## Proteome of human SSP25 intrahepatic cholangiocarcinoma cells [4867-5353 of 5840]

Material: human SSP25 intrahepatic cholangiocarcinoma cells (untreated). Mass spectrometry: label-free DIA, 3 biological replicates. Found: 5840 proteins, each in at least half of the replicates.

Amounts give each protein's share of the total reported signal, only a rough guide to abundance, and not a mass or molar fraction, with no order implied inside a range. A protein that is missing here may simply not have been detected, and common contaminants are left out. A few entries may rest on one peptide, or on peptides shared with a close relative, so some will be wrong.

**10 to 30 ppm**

| Gene name | Name |
| --- | --- |
| A0A6Q8PF18 | Tripartite motif-containing protein 2 |
| ABCB8 | Mitochondrial potassium channel ATP-binding subunit |
| ABCC3 | ATP-binding cassette sub-family C member 3 |
| ABHD10 | Palmitoyl-protein thioesterase ABHD10, mitochondrial |
| ABHD4 | (Lyso)-N-acylphosphatidylethanolamine lipase |
| ABHD5 | 1-acylglycerol-3-phosphate O-acyltransferase ABHD5 |
| ACADS | Short-chain specific acyl-CoA dehydrogenase, mitochondrial |
| ACP2 | Lysosomal acid phosphatase |
| ACSS2 | Acetyl-coenzyme A synthetase, cytoplasmic |
| ACTR6 | Actin-related protein 6 |
| ACTR8 | Actin-related protein 8 |
| ADGRG6 | Adhesion G-protein coupled receptor G6 |
| AEBP2 | Zinc finger protein AEBP2 |
| AGAP3 | Arf-GAP with GTPase, ANK repeat and PH domain-containing protein 3 |
| AGPAT2 | 1-acyl-sn-glycerol-3-phosphate acyltransferase beta |
| AGPAT5 | 1-acyl-sn-glycerol-3-phosphate acyltransferase epsilon |
| AGRN | Agrin |
| AGTPBP1 | Cytosolic carboxypeptidase 1 |
| AKAP8 | A-kinase anchor protein 8 |
| ALKBH1 | Nucleic acid dioxygenase ALKBH1 |
| ALKBH7 | Alpha-ketoglutarate-dependent dioxygenase alkB homolog 7, mitochondrial |
| ALS2 | Alsin |
| AMD1 | S-adenosylmethionine decarboxylase proenzyme |
| ANAPC16 | Anaphase-promoting complex subunit 16 |
| ANAPC4 | Anaphase-promoting complex subunit 4 |
| ANKLE2 | Ankyrin repeat and LEM domain-containing protein 2 |
| ANTXR2 | Anthrax toxin receptor 2 |
| AP1S1 | AP-1 complex subunit sigma-1A |
| APBB1IP | Amyloid beta A4 precursor protein-binding family B member 1-interacting protein |
| APBB2 | Amyloid beta precursor protein binding family B member 2 |
| APLP2 | Amyloid beta precursor like protein 2 |
| ARFGEF1 | Brefeldin A-inhibited guanine nucleotide-exchange protein 1 |
| ARFGEF2 | Brefeldin A-inhibited guanine nucleotide-exchange protein 2 |
| ARID1B | AT-rich interactive domain-containing protein 1B |
| ARID2 | AT-rich interactive domain-containing protein 2 |
| ARID4B | AT-rich interactive domain-containing protein 4B |
| ARIH2 | E3 ubiquitin-protein ligase ARIH2 |
| ARL15 | ADP-ribosylation factor-like protein 15 |
| ARL4C | ADP-ribosylation factor-like protein 4C |
| ARL6IP6 | ADP-ribosylation factor-like protein 6-interacting protein 6 |
| ARMC1 | Armadillo repeat-containing protein 1 |
| ARMC10 | Armadillo repeat-containing protein 10 |
| ASAP2 | Arf-GAP with SH3 domain, ANK repeat and PH domain-containing protein 2 |
| ASB9 | Ankyrin repeat and SOCS box protein 9 |
| ATF7 | Cyclic AMP-dependent transcription factor ATF-7 |
| ATP2B3 | Plasma membrane calcium-transporting ATPase 3 |
| ATP6AP2 | Renin receptor |
| ATP7A | Copper-transporting ATPase 1 |
| ATRN | Attractin |
| BDH2 | Dehydrogenase/reductase SDR family member 6 |
| BLM | RecQ-like DNA helicase BLM |
| BLOC1S4 | Biogenesis of lysosome-related organelles complex 1 subunit 4 |
| BLTP3B | Bridge-like lipid transfer protein family member 3B |
| BOD1 | Biorientation of chromosomes in cell division protein 1 |
| BPTF | Nucleosome-remodeling factor subunit BPTF |
| BRD3 | Bromodomain-containing protein 3 |
| BRD8 | Bromodomain-containing protein 8 |
| BRPF1 | Peregrin |
| BRPF3 | Bromodomain and PHD finger-containing protein 3 |
| C2CD2 | C2 domain-containing protein 2 |
| C2CD2L | Phospholipid transfer protein C2CD2L |
| C2orf49 | Ashwin |
| C6orf120 | UPF0669 protein C6orf120 |
| C6orf47 | Uncharacterized protein C6orf47 |
| CA12 | Carbonic anhydrase 12 |
| CACTIN | Splicing factor Cactin |
| CACUL1 | CDK2-associated and cullin domain-containing protein 1 |
| CAMLG | Guided entry of tail-anchored proteins factor CAMLG |
| CAMSAP3 | Calmodulin-regulated spectrin-associated protein 3 |
| CASK | Peripheral plasma membrane protein CASK |
| CASP2 | Caspase-2 |
| CBLL1 | E3 ubiquitin-protein ligase Hakai |
| CC2D1B | Coiled-coil and C2 domain-containing protein 1B |
| CCDC82 | Coiled-coil domain-containing protein 82 |
| CDC42SE2 | CDC42 small effector protein 2 |
| CDCA2 | Cell division cycle-associated protein 2 |
| CDCA3 | Cell division cycle-associated protein 3 |
| CDIP1 | Cell death-inducing p53-target protein 1 |
| CDK17 | Cyclin-dependent kinase 17 |
| CENATAC | Centrosomal AT-AC splicing factor |
| CENPN | Centromere protein N |
| CENPT | Centromere protein T |
| CENPV | Centromere protein V |
| CENPX | Centromere protein X |
| CEP350 | Centrosome-associated protein 350 |
| CEP41 | Centrosomal protein of 41 kDa |
| CEP78 | Centrosomal protein of 78 kDa |
| CHAMP1 | Chromosome alignment-maintaining phosphoprotein 1 |
| CHD5 | Chromodomain-helicase-DNA-binding protein 5 |
| CLEC16A | Protein CLEC16A |
| CLU | Clusterin |
| CMTM6 | CKLF-like MARVEL transmembrane domain-containing protein 6 |
| CNNM3 | Metal transporter CNNM3 |
| COG2 | Conserved oligomeric Golgi complex subunit 2 |
| COG7 | Conserved oligomeric Golgi complex subunit 7 |
| COMMD2 | COMM domain-containing protein 2 |
| COMMD6 | COMM domain-containing protein 6 |
| COQ5 | 2-methoxy-6-polyprenyl-1,4-benzoquinol methylase, mitochondrial |
| COQ6 | Ubiquinone biosynthesis monooxygenase COQ6, mitochondrial |
| COQ9 | Ubiquinone biosynthesis protein COQ9, mitochondrial |
| COX11 | Cytochrome c oxidase assembly protein COX11, mitochondrial |
| CPEB4 | Cytoplasmic polyadenylation element-binding protein 4 |
| CPNE7 | Copine-7 |
| CPTP | Ceramide-1-phosphate transfer protein |
| CREBBP | CREB-binding protein |
| CRTC3 | CREB-regulated transcription coactivator 3 |
| CSNK1A1 | Casein kinase I isoform alpha |
| CSPG4 | Chondroitin sulfate proteoglycan 4 |
| CTAGE15/CTAGE9/CTAGE8/… | cTAGE family member 15 |
| CTIF | CBP80/20-dependent translation initiation factor |
| CUSTOS | Protein CUSTOS |
| CXorf38 | Uncharacterized protein CXorf38 |
| DCAF16 | DDB1- and CUL4-associated factor 16 |
| DCP1A | mRNA-decapping enzyme 1A |
| DDIT4 | DNA damage-inducible transcript 4 protein |
| DDR1 | Epithelial discoidin domain-containing receptor 1 |
| DDX51 | ATP-dependent RNA helicase DDX51 |
| DDX55 | ATP-dependent RNA helicase DDX55 |
| DDX59 | Probable ATP-dependent RNA helicase DDX59 |
| DERPC | Decreased expression in renal and prostate cancer protein |
| DGKA | Diacylglycerol kinase alpha |
| DHRS1 | Dehydrogenase/reductase SDR family member 1 |
| DHRS11 | Dehydrogenase/reductase SDR family member 11 |
| DHX34 | Probable ATP-dependent RNA helicase DHX34 |
| DIPK2A | Divergent protein kinase domain 2A |
| DLGAP4 | Disks large-associated protein 4 |
| DOCK9 | Dedicator of cytokinesis protein 9 |
| DOK1 | Docking protein 1 |
| DPEP2 | Dipeptidase 2 |
| DSN1 | Kinetochore-associated protein DSN1 homolog |
| DUS1L | tRNA-dihydrouridine(16/17) synthase [NAD(P)(+)]-like |
| DUSP11 | RNA/RNP complex-1-interacting phosphatase |
| DVL2 | Segment polarity protein dishevelled homolog DVL-2 |
| ECT2 | Protein ECT2 |
| EDRF1 | Erythroid differentiation-related factor 1 |
| EFNB1 | Ephrin-B1 |
| EFR3A | Protein EFR3 homolog A |
| EGLN1 | Egl nine homolog 1 |
| EIF2AK3 | Eukaryotic translation initiation factor 2-alpha kinase 3 |
| ELP2 | Elongator complex protein 2 |
| EMC8 | ER membrane protein complex subunit 8 |
| EMSY | BRCA2-interacting transcriptional repressor EMSY |
| ENDOD1 | Endonuclease domain-containing 1 protein |
| ENPP7/ENPP4 | Ectonucleotide pyrophosphatase/phosphodiesterase family member 7 |
| EPM2AIP1 | EPM2A-interacting protein 1 |
| EPN3 | Epsin-3 |
| EPS15L1 | Epidermal growth factor receptor substrate 15-like 1 |
| EPS8 | Epidermal growth factor receptor kinase substrate 8 |
| ERAL1 | GTPase Era, mitochondrial |
| ESS2 | Splicing factor ESS-2 homolog |
| EVA1B | Protein eva-1 homolog B |
| EVC2 | Limbin |
| EXOC2 | Exocyst complex component 2 |
| EXT1 | Exostosin-1 |
| FAM107B | Protein FAM107B |
| FAM161A | Protein FAM161A |
| FAM171A1 | Protein FAM171A1 |
| FAM20B | Glycosaminoglycan xylosylkinase |
| FAM83H | Protein FAM83H |
| FARP2 | FERM, ARHGEF and pleckstrin domain-containing protein 2 |
| FBXO22 | F-box only protein 22 |
| FEZ2 | Fasciculation and elongation protein zeta-2 |
| FIG4 | Polyphosphoinositide phosphatase |
| FILIP1L | Filamin A-interacting protein 1-like |
| FKBP11 | Peptidyl-prolyl cis-trans isomerase FKBP11 |
| FLYWCH1 | FLYWCH-type zinc finger-containing protein 1 |
| FLYWCH2 | FLYWCH family member 2 |
| FNDC3A | Fibronectin type-III domain-containing protein 3A |
| FOSL1 | Fos-related antigen 1 |
| FTO | Alpha-ketoglutarate-dependent dioxygenase FTO |
| FUT8 | Alpha-(1,6)-fucosyltransferase |
| FYCO1 | FYVE and coiled-coil domain-containing protein 1 |
| GALNT5 | Polypeptide N-acetylgalactosaminyltransferase 5 |
| GATAD2B | Transcriptional repressor p66-beta |
| GATB | Glutamyl-tRNA(Gln) amidotransferase subunit B, mitochondrial |
| GCC2 | GRIP and coiled-coil domain-containing protein 2 |
| GEMIN4 | Gem-associated protein 4 |
| GGACT | Gamma-glutamylaminecyclotransferase |
| GGNBP2 | Gametogenetin-binding protein 2 |
| GK | Glycerol kinase |
| GM2A | Ganglioside GM2 activator |
| GMPR2 | GMP reductase 2 |
| GNAO1 | Guanine nucleotide-binding protein G(o) subunit alpha |
| GNPAT | Dihydroxyacetone phosphate acyltransferase |
| GOLIM4 | Golgi integral membrane protein 4 |
| GORASP1 | Golgi reassembly-stacking protein 1 |
| GPATCH4 | G patch domain-containing protein 4 |
| GPATCH8 | G patch domain-containing protein 8 |
| GPD1L | Glycerol-3-phosphate dehydrogenase 1-like protein |
| GRB10 | Growth factor receptor-bound protein 10 |
| GSKIP | GSK3B-interacting protein |
| GSTT2B | Glutathione S-transferase theta-2B |
| GTPBP3 | 5-taurinomethyluridine-[tRNA] synthase subunit GTPB3, mitochondrial |
| HDAC6 | Protein deacetylase HDAC6 |
| HDHD2 | Haloacid dehalogenase-like hydrolase domain-containing protein 2 |
| HEATR5B | HEAT repeat-containing protein 5B |
| HECA | Headcase protein homolog |
| HEG1 | Protein HEG homolog 1 |
| HNMT | Histamine N-methyltransferase |
| HPF1 | Putative histone PARylation factor 1-like |
| HPS5 | BLOC-2 complex member HPS5 |
| HSPG2 | Basement membrane-specific heparan sulfate proteoglycan core protein |
| IFI27L2 | Interferon alpha-inducible protein 27-like protein 2 |
| IFIT5 | Interferon-induced protein with tetratricopeptide repeats 5 |
| IFNGR1 | Interferon gamma receptor 1 |
| INPP1 | Inositol polyphosphate 1-phosphatase |
| INPP5F | Phosphatidylinositide phosphatase SAC2 |
| INTS10 | Integrator complex subunit 10 |
| IPO11 | Importin-11 |
| ISG15 | Ubiquitin-like protein ISG15 |
| ITM2B | Integral membrane protein 2B |
| IVNS1ABP | Influenza virus NS1A-binding protein |
| JMJD4 | 2-oxoglutarate and iron-dependent oxygenase JMJD4 |
| JUNB | Transcription factor JunB |
| K7ERQ8 | PCAF_N domain-containing protein |
| KATNA1 | Katanin p60 ATPase-containing subunit A1 |
| KDM1B | Lysine-specific histone demethylase 2 |
| KDM3A | Lysine-specific demethylase 3A |
| KDM4B | Lysine-specific demethylase 4B |
| KDM5A | Lysine-specific demethylase 5A |
| KDM6A | Lysine-specific demethylase 6A |
| KIAA1191 | Putative monooxygenase p33MONOX |
| KIAA2013 | Uncharacterized protein KIAA2013 |
| KLHL7 | Kelch-like protein 7 |
| KNL1 | Outer kinetochore KNL1 complex subunit KNL1 |
| KNOP1 | Lysine-rich nucleolar protein 1 |
| KXD1 | KxDL motif-containing protein 1 |
| L2HGDH | L-2-hydroxyglutarate dehydrogenase, mitochondrial |
| LAGE3 | EKC/KEOPS complex subunit LAGE3 |
| LAMA5 | Laminin subunit alpha-5 |
| LCMT2 | tRNA wybutosine-synthesizing protein 4 |
| LIMD2 | LIM domain-containing protein 2 |
| LIN54 | Protein lin-54 homolog |
| LONP2 | Lon protease homolog 2, peroxisomal |
| LPCAT4 | Lysophospholipid acyltransferase LPCAT4 |
| LRRIQ3 | Leucine-rich repeat and IQ domain-containing protein 3 |
| LSM14A | Protein LSM14 homolog A |
| LYAR | Cell growth-regulating nucleolar protein |
| MACROH2A2 | Core histone macro-H2A.2 |
| MADD | MAP kinase-activating death domain protein |
| MAFG | Transcription factor MafG |
| MAP2K1 | Dual specificity mitogen-activated protein kinase kinase 1 |
| MAP2K7 | Dual specificity mitogen-activated protein kinase kinase 7 |
| MAP3K2 | Mitogen-activated protein kinase kinase kinase 2 |
| MAP4K5 | Mitogen-activated protein kinase kinase kinase kinase 5 |
| MAP7D3 | MAP7 domain-containing protein 3 |
| MAPRE2 | Microtubule-associated protein RP/EB family member 2 |
| MAX | Protein max |
| MCM10 | Protein MCM10 homolog |
| ME3 | NADP-dependent malic enzyme, mitochondrial |
| MED14 | Mediator of RNA polymerase II transcription subunit 14 |
| MED29 | Mediator of RNA polymerase II transcription subunit 29 |
| METTL15 | 12S rRNA N(4)-cytidine methyltransferase METTL15 |
| METTL2A | tRNA N(3)-cytidine methyltransferase METTL2A |
| METTL3 | N(6)-adenosine-methyltransferase catalytic subunit METTL3 |
| METTL5 | rRNA N(6)-adenosine-methyltransferase METTL5 |
| MFSD10 | Major facilitator superfamily domain-containing protein 10 |
| Mgu | Uroporphyrinogen-III synthase |
| MIA2 | Melanoma inhibitory activity protein 2 |
| MICU2 | Calcium uptake protein 2, mitochondrial |
| MIEF1 | Mitochondrial dynamics protein MIEF1 |
| MIS12 | Protein MIS12 homolog |
| MLXIP | MLX-interacting protein |
| MLYCD | Malonyl-CoA decarboxylase, mitochondrial |
| MON1B | Vacuolar fusion protein MON1 homolog B |
| MRM2 | rRNA methyltransferase 2, mitochondrial |
| MRPL33 | Large ribosomal subunit protein bL33m |
| MRPS16 | Small ribosomal subunit protein bS16m |
| MRPS24 | Small ribosomal subunit protein uS3m |
| MRPS34 | Small ribosomal subunit protein mS34 |
| MRTFA | Myocardin-related transcription factor A |
| MRTFB | Myocardin-related transcription factor B |
| MSI2 | RNA-binding protein Musashi homolog 2 |
| MTA3 | Metastasis-associated protein MTA3 |
| MTM1 | Myotubularin |
| MTMR2 | Phosphatidylinositol-3,5-bisphosphate 3-phosphatase MTMR2 |
| MTPAP | Poly(A) RNA polymerase, mitochondrial |
| MYO19 | Unconventional myosin-XIX |
| MZT2A | Mitotic-spindle organizing protein 2A |
| NAA10 | N-alpha-acetyltransferase 10 |
| NAA20 | N-alpha-acetyltransferase 20 |
| NACC1 | Nucleus accumbens-associated protein 1 |
| NAGLU | Alpha-N-acetylglucosaminidase |
| NAPRT | Nicotinate phosphoribosyltransferase |
| NCDN | Neurochondrin |
| NDUFA1 | NADH dehydrogenase [ubiquinone] 1 alpha subcomplex subunit 1 |
| NECTIN3 | Nectin-3 |
| NEDD1 | Protein NEDD1 |
| NF1 | Neurofibromin |
| NFXL1 | NF-X1-type zinc finger protein NFXL1 |
| NOL8 | Nucleolar protein 8 |
| NPC2 | NPC intracellular cholesterol transporter 2 |
| NRDE2 | Nuclear exosome regulator NRDE2 |
| NRM | Nurim |
| NSMCE3 | Non-structural maintenance of chromosomes element 3 homolog |
| NTHL1 | Endonuclease III-like protein 1 |
| NUBPL | Iron-sulfur cluster transfer protein NUBPL |
| NUDT8 | Mitochondrial coenzyme A diphosphatase NUDT8 |
| NXN | Nucleoredoxin |
| OBI1 | ORC ubiquitin ligase 1 |
| OCRL | Inositol polyphosphate 5-phosphatase OCRL |
| OPLAH | 5-oxoprolinase |
| ORC3 | Origin recognition complex subunit 3 |
| OSBPL10 | Oxysterol-binding protein-related protein 10 |
| OSGIN1 | Oxidative stress-induced growth inhibitor 1 |
| OTUD7B | OTU domain-containing protein 7B |
| PAK1 | Serine/threonine-protein kinase PAK 1 |
| PANK2 | Pantothenate kinase 2, mitochondrial |
| PANX1 | Pannexin-1 |
| PARP10 | Protein mono-ADP-ribosyltransferase PARP10 |
| PARP2 | Poly [ADP-ribose] polymerase 2 |
| PAXIP1 | PAX-interacting protein 1 |
| PDCL | Phosducin-like protein |
| PDLIM5 | PDZ and LIM domain protein 5 |
| PDPK1 | 3-phosphoinositide-dependent protein kinase 1 |
| PECR | Peroxisomal trans-2-enoyl-CoA reductase |
| PEX11B | Peroxisomal membrane protein 11B |
| PFKFB2 | 6-phosphofructo-2-kinase/fructose-2,6-bisphosphatase 2 |
| PHF21A | PHD finger protein 21A |
| PHIP | PH-interacting protein |
| PIAS4 | E3 SUMO-protein ligase PIAS4 |
| PINX1 | PIN2/TERF1-interacting telomerase inhibitor 1 |
| PKMYT1 | Membrane-associated tyrosine- and threonine-specific cdc2-inhibitory kinase |
| PKP2 | Plakophilin-2 |
| PLCH1 | 1-phosphatidylinositol 4,5-bisphosphate phosphodiesterase eta-1 |
| PLSCR1 | Phospholipid scramblase 1 |
| PNPLA2 | Patatin-like phospholipase domain-containing protein 2 |
| PNPLA6 | Patatin-like phospholipase domain-containing protein 6 |
| POGLUT1 | Protein O-glucosyltransferase 1 |
| POLD4 | DNA polymerase delta subunit 4 |
| PPDPF | Pancreatic progenitor cell differentiation and proliferation factor |
| PPIL2 | RING-type E3 ubiquitin-protein ligase PPIL2 |
| PPP1R21 | Protein phosphatase 1 regulatory subunit 21 |
| PPP1R9B | Neurabin-2 |
| PPP6R1 | Serine/threonine-protein phosphatase 6 regulatory subunit 1 |
| PRAME | Melanoma antigen preferentially expressed in tumors |
| PRKCD | Protein kinase C delta type |
| PRR3 | Proline-rich protein 3 |
| PTAR1 | Protein prenyltransferase alpha subunit repeat-containing protein 1 |
| PTGR3 | Prostaglandin reductase 3 |
| PTS | 6-pyruvoyl tetrahydrobiopterin synthase |
| QPCTL | Glutaminyl-peptide cyclotransferase-like protein |
| RABGAP1L | Rab GTPase-activating protein 1-like |
| RABL3 | Rab-like protein 3 |
| RAP1GDS1 | Rap1 GTPase-GDP dissociation stimulator 1 |
| RAPGEF6 | Rap guanine nucleotide exchange factor 6 |
| RASSF7 | Ras association domain-containing protein 7 |
| RBKS | Ribokinase |
| RELB | Transcription factor RelB |
| REPIN1 | DNA-binding protein REPIN1 |
| REPS1 | RalBP1-associated Eps domain-containing protein 1 |
| RFX5 | DNA-binding protein RFX5 |
| RHOF | Rho-related GTP-binding protein RhoF |
| RHPN2 | Rhophilin-2 |
| RLIG1 | RNA ligase 1 |
| RMI1 | RecQ-mediated genome instability protein 1 |
| RNF149 | E3 ubiquitin-protein ligase RNF149 |
| ROMO1 | Reactive oxygen species modulator 1 |
| RP2 | Protein XRP2 |
| RRP36 | Ribosomal RNA processing protein 36 homolog |
| RTKN | Rhotekin |
| RTL8C | Retrotransposon Gag-like protein 8C |
| RUSC1 | AP-4 complex accessory subunit RUSC1 |
| RWDD4 | RWD domain-containing protein 4 |
| SAC3D1 | SAC3 domain-containing protein 1 |
| SACS | Sacsin |
| SAP30BP | SAP30-binding protein |
| SARAF | Store-operated calcium entry-associated regulatory factor |
| SCAP | Sterol regulatory element-binding protein cleavage-activating protein |
| SEC14L2 | SEC14-like protein 2 |
| SELENOM | Selenoprotein M |
| SEMA7A | Semaphorin-7A |
| SETD1A | Histone-lysine N-methyltransferase SETD1A |
| SETD2 | Histone-lysine N-methyltransferase SETD2 |
| SETDB2 | Histone-lysine N-methyltransferase SETDB2 |
| SFT2D3 | Vesicle transport protein SFT2C |
| SIDT2 | SID1 transmembrane family member 2 |
| SIPA1L3 | Signal-induced proliferation-associated 1-like protein 3 |
| SIRT1 | NAD-dependent protein deacetylase sirtuin-1 |
| SIRT5 | NAD-dependent protein deacylase sirtuin-5, mitochondrial |
| SIRT6 | NAD-dependent protein deacylase sirtuin-6 |
| SKA1 | SKA complex subunit 1 |
| SLC25A40 | Mitochondrial glutathione transporter SLC25A40 |
| SLC27A1 | Long-chain fatty acid transport protein 1 |
| SLC2A3/SLC2A14 | Solute carrier family 2, facilitated glucose transporter member 3 |
| SLC35A4 | SLC35A4 upstream open reading frame protein |
| SLC39A14 | Metal cation symporter ZIP14 |
| SLC43A3 | Equilibrative nucleobase transporter 1 |
| SLC5A3 | Sodium/myo-inositol cotransporter |
| SLC5A6 | Sodium-dependent multivitamin transporter |
| SMAP | Small acidic protein |
| SMG5 | Nonsense-mediated mRNA decay factor SMG5 |
| SMPD4 | Sphingomyelin phosphodiesterase 4 |
| SMUG1 | Single-strand selective monofunctional uracil DNA glycosylase |
| SOCS6 | Suppressor of cytokine signaling 6 |
| SPANXB1 | Sperm protein associated with the nucleus on the X chromosome B1 |
| SPATA20 | Spermatogenesis-associated protein 20 |
| SPEN | Msx2-interacting protein |
| SPIRE1 | Protein spire homolog 1 |
| SPOCK1 | Testican-1 |
| SPTBN2 | Spectrin beta chain, non-erythrocytic 2 |
| ST3GAL2 | CMP-N-acetylneuraminate-beta-galactosamide-alpha-2,3-sialyltransferase 2 |
| STAG1 | Cohesin subunit SA-1 |
| STK11IP | Serine/threonine-protein kinase 11-interacting protein |
| STX17 | Syntaxin-17 |
| STX4 | Syntaxin-4 |
| STXBP2 | Syntaxin-binding protein 2 |
| SUMF1 | Formylglycine-generating enzyme |
| SUPT20H | Transcription factor SPT20 homolog |
| SUPT3H | Transcription initiation protein SPT3 homolog |
| SVIP | Small VCP/p97-interacting protein |
| SZRD1 | SUZ RNA-binding domain-containing |
| TAF10 | Transcription initiation factor TFIID subunit 10 |
| TAF1C | TATA box-binding protein-associated factor RNA polymerase I subunit C |
| TAF3 | Transcription initiation factor TFIID subunit 3 |
| TAF5 | Transcription initiation factor TFIID subunit 5 |
| TAGLN | Transgelin |
| TCF25 | Ribosome quality control complex subunit TCF25 |
| TENT4B | Terminal nucleotidyltransferase 4B |
| TFDP1 | Transcription factor Dp-1 |
| TGIF1 | Homeobox protein TGIF1 |
| THADA | tRNA (32-2'-O)-methyltransferase regulator THADA |
| THG1L | Probable tRNA(His) guanylyltransferase |
| TIMM22 | Mitochondrial import inner membrane translocase subunit Tim22 |
| TIMM8B | Mitochondrial import inner membrane translocase subunit Tim8 B |
| TIMP1 | Metalloproteinase inhibitor 1 |
| TKFC | Triokinase/FMN cyclase |
| TMEM120A | Transmembrane protein 120A |
| TMEM131 | Transmembrane protein 131 |
| TMEM209 | Transmembrane protein 209 |
| TMEM30A | Cell cycle control protein 50A |
| TMEM41B | Transmembrane protein 41B |
| TMEM50A | Transmembrane protein 50A |
| TNPO2 | Transportin-2 |
| TOMM7 | Mitochondrial import receptor subunit TOM7 homolog |
| TOP1MT | DNA topoisomerase I, mitochondrial |
| TPMT | Thiopurine S-methyltransferase |
| TRADD | Tumor necrosis factor receptor type 1-associated DEATH domain protein |
| TRIM24 | Transcription intermediary factor 1-alpha |
| TRIM27 | Zinc finger protein RFP |
| TSC1 | Hamartin |
| TSC2 | Tuberin |
| TSEN54 | tRNA-splicing endonuclease subunit Sen54 |
| TWSG1 | Twisted gastrulation protein homolog 1 |
| TXN2 | Thioredoxin, mitochondrial |
| TYMP | Thymidine phosphorylase |
| TYSND1 | Peroxisomal leader peptide-processing protease |
| UBA52 | Ubiquitin-ribosomal protein eL40 fusion protein |
| UBE2R2 | Ubiquitin-conjugating enzyme E2 R2 |
| UBE2W | Ubiquitin-conjugating enzyme E2 W |
| UBLCP1 | Ubiquitin-like domain-containing CTD phosphatase 1 |
| UBN1 | Ubinuclein-1 |
| UEVLD | Ubiquitin-conjugating enzyme E2 variant 3 |
| ULK1 | Serine/threonine-protein kinase ULK1 |
| UPF2 | Regulator of nonsense transcripts 2 |
| URB2 | Unhealthy ribosome biogenesis protein 2 homolog |
| USF1/USF2 | Upstream stimulatory factor 1 |
| USP28 | Ubiquitin carboxyl-terminal hydrolase |
| USP4 | Ubiquitin carboxyl-terminal hydrolase 4 |
| V9GY48 | Zinc finger CCCH-type with G patch domain-containing protein |
| VPS26C | Vacuolar protein sorting-associated protein 26C |
| WDR48 | WD repeat-containing protein 48 |
| WDR62 | WD repeat-containing protein 62 |
| WWC1 | Protein KIBRA |
| WWTR1 | WW domain-containing transcription regulator protein 1 |
| XRCC3 | DNA repair protein XRCC3 |
| YIPF5 | Protein YIPF5 |
| YY1 | Transcriptional repressor protein YY1 |
| ZAP70 | Tyrosine-protein kinase ZAP-70 |
| ZBTB21 | Zinc finger and BTB domain-containing protein 21 |
| ZBTB45 | Zinc finger and BTB domain-containing protein 45 |
| ZBTB7A | Zinc finger and BTB domain-containing protein 7A |
| ZC3H7B | Zinc finger CCCH domain-containing protein 7B |
| ZDHHC7 | Palmitoyltransferase ZDHHC7 |
| ZFP36L2 | mRNA decay activator protein ZFP36L2 |
| ZFYVE27 | Protrudin |
| ZMIZ1 | Zinc finger MIZ domain-containing protein 1 |
| ZMYM3 | Zinc finger MYM-type protein 3 |
| ZNF24 | Zinc finger protein 24 |
| ZNF280C | Zinc finger protein 280C |
| ZNF281 | Zinc finger protein 281 |
| ZNF318 | Zinc finger protein 318 |
| ZNF451 | E3 SUMO-protein ligase ZNF451 |
| ZNF462 | Zinc finger protein 462 |
| ZNF579 | Zinc finger protein 579 |
| ZNF598 | E3 ubiquitin-protein ligase ZNF598 |
| ZNF740 | Zinc finger protein 740 |